Arabidopsis thaliana At5g44380 (Berberine bridge enzyme-like 24)

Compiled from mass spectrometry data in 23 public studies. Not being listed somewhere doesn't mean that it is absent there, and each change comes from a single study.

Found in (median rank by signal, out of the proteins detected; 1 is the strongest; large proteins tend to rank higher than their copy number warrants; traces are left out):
• root: #510 of 5700 (6 studies, 260 to 1200)
• seed: #1500 of 7800 (1 study)
• shoot: #2000 of 6000 (3 studies, 800 to 2400)
• seedling: #1600 of 3800 (11 studies, middle half 1500 to 2300)
• whole plant: #2400 of 4600 (3 studies, 1500 to 3100)

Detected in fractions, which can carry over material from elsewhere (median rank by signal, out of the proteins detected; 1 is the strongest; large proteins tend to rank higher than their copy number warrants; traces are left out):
• root, plasma membrane: #660 of 4800 (1 study)
• seed, monosomes: #1300 of 6300 (1 study)

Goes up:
• apoplastic fluid from leaves of Arabidopsis thaliana; Albugo candida Nc2 infection (10 days) vs uninfected: 5.4-fold (n=3)
• 6-day-old Arabidopsis thaliana Col-0 seedlings; lincomycin vs untreated, in Col-0: 1.7-fold (n=3)

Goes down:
• Arabidopsis thaliana Col-0 plants; nitrogen starvation vs control with nitrogen: 3.6-fold (n=4)
• Arabidopsis thaliana plants; nitrogen starvation vs control with nitrogen, in atg5 knockout: 7.2-fold (n=4)
• Arabidopsis thaliana plants; nitrogen starvation vs control with nitrogen, in atg7 knockout: 8.6-fold (n=4)
• Arabidopsis thaliana plants; nitrogen starvation vs control with nitrogen, in atg8 nine-gene mutant: 9-fold (n=4)